**NADH dehydrogenase [ubiquinone] iron-sulfur protein 6, mitochondrial (Ndufs6) in Rattus norvegicus**

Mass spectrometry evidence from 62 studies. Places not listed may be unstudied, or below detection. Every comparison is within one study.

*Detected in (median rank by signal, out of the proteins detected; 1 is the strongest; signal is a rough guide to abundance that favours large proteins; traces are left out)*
  kidney tubules: rank 180 of 5900 (1 study)
  heart left ventricle: rank 180 of 2800 (3 studies, 170 to 230)
  glomerulus: rank 270 of 6200 (1 study)
  muscle: rank 180 of 1400 (1 study)
  cerebral cortex: rank 310 of 3900 (1 study)
  heart: rank 230 of 2000 (10 studies, middle half 180 to 370)
  atrial cardiomyocytes: rank 340 of 4400 (1 study)
  right ventricle: rank 170 of 1000 (1 study)
  nucleus accumbens: rank 450 of 5900 (2 studies, 420 to 480)
  cardiomyocytes: rank 340 of 3000 (3 studies, 230 to 1100)
  medial amygdala: rank 510 of 4500 (1 study)
  spinal dorsal horn: rank 320 of 1700 (1 study)
  medial prefrontal cortex: rank 580 of 4500 (1 study)
  heart ventricle: rank 410 of 2100 (1 study)
  ependymal cells: rank 300 of 1100 (1 study)
  brain: rank 480 of 2800 (4 studies, 440 to 570)
  submandibular gland: rank 630 of 4700 (1 study)
  neocortex: rank 540 of 3300 (1 study)
  spinal cord: rank 760 of 6200 (3 studies, 700 to 2000)
  plantaris muscle: rank 320 of 1100 (1 study)
  frontal cortex: rank 810 of 6700 (1 study)
  hippocampus: rank 670 of 4600 (8 studies, middle half 470 to 960)
  cortical neurons: rank 700 of 4700 (1 study)
  kidney: rank 670 of 4000 (6 studies, 400 to 1500)
  bone marrow mesenchymal stromal cells: rank 970 of 7300 (1 study)
  tibialis anterior muscle: rank 300 of 640 (1 study)
  primary hepatocytes: rank 650 of 2200 (1 study)
  liver: rank 760 of 3000 (8 studies, middle half 640 to 900)
  cerebellar white matter: rank 1100 of 4900 (1 study)
  skeletal muscle: rank 840 of 2600 (2 studies, 220 to 1500)
  spleen: rank 930 of 2600 (1 study)
  INS-1E cells: rank 2100 of 10000 (1 study)
  lung: rank 1700 of 6400 (2 studies, 1500 to 1900)
  testis: rank 1200 of 2900 (3 studies, 1100 to 1500)
  cerebellum molecular layer: rank 1700 of 5100 (1 study)
  cultured neuronal cells: rank 2000 of 6300 (1 study)
  INS-1 cells: rank 1900 of 5000 (1 study)
  trigeminal ganglion: rank 2300 of 4800 (1 study)
  lateral septum: rank 2200 of 3800 (1 study)

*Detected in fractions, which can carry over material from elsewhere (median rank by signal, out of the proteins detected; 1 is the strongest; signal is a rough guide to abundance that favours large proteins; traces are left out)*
  liver, microsomes: rank 190 of 5400 (1 study)
  INS-1E cells, nucleus: rank 540 of 9300 (1 study)
  frontal cortex, synaptosomes: rank 500 of 6700 (1 study)
  striatum, membranes: rank 540 of 2400 (1 study)
  hippocampus, synaptoneurosomes: rank 880 of 3800 (1 study)
  INS-1E cells, membranes: rank 2700 of 9300 (1 study)

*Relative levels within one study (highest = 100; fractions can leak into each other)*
  heart 100, skeletal muscle 22, kidney 12, brain 9, down to lung 1
  kidney 100, skeletal muscle 94, testis 20, lung 16
  kidney 100, brain 88, liver 57, testis 26
  fractions of INS-1E cells: nucleus 100, whole 12, membranes 6

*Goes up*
  Torin1 vs untreated, wild type, in rat RCS chondrosarcoma cells: 1.6x (n=4)
  Torin1 vs untreated, Tex264 knockout, in rat RCS chondrosarcoma cells: 1.5x (n=4)

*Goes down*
  myocardial infarction vs sham operation, 15 days after operation, in heart tissue of rats: 1.6x (n=3)

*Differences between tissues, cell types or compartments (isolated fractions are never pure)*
  cardiac fibroblasts vs cardiomyocytes, in Rattus norvegicus: 3.5x lower (n=3)
  defect callus with scaffold vs contralateral bone, diabetic rats, 21 days, in femoral bone tissue of rats: 2.4x higher (n=4)
  membrane fraction vs total lysate, in Rattus norvegicus INS-1E cells: 2x lower (n=3)
  nucleus vs total lysate, in Rattus norvegicus INS-1E cells: 7.9x higher (n=3)
  kidney vs lung, in Rattus norvegicus: 14x higher (n=8, technical repeats)
  kidney vs liver, in Rattus norvegicus: 1.6x higher (n=3)
  lung vs kidney, in Rattus norvegicus: 6.4x lower (n=4)
  skeletal muscle vs liver, both fresh frozen, in Rattus norvegicus: 11x higher (n=4)
  skeletal muscle vs heart, in Rattus norvegicus: 3.8x lower (n=8, technical repeats)
  testis vs liver, both fresh frozen, in Rattus norvegicus: 1.7x lower (n=4)
  testis vs kidney, in Rattus norvegicus: 4.9x lower (n=4)
  testis vs liver, in Rattus norvegicus: 2.1x lower (n=3)